# UBXN10, UBX domain protein 10 in Equus caballus

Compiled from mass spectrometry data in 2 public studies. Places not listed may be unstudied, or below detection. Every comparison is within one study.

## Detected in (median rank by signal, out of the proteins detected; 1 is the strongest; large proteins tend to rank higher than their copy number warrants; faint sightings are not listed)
• right atrium [#2400 of 3900 (2 studies, 2000 to 2800)]
• right ventricle [#2800 of 4600 (1 study)]
• left atrium [#2900 of 4500 (1 study)]